Bm10819 Bm10819 in Brugia malayi

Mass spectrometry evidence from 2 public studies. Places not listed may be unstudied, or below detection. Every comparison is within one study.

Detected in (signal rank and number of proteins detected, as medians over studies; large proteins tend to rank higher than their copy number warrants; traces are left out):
- adult male worm (Brugia malayi with Wolbachia endosymbiont of Brugia malayi) | no. 76 of 700 (1 study)
- adult female worm (Brugia malayi with Wolbachia endosymbiont of Brugia malayi) | no. 150 of 670 (1 study)

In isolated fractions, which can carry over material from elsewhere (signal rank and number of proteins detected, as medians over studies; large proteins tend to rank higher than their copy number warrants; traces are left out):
- adult worm surface, surface-released proteins (Brugia malayi with Wolbachia endosymbiont of Brugia malayi) | no. 83 of 280 (1 study)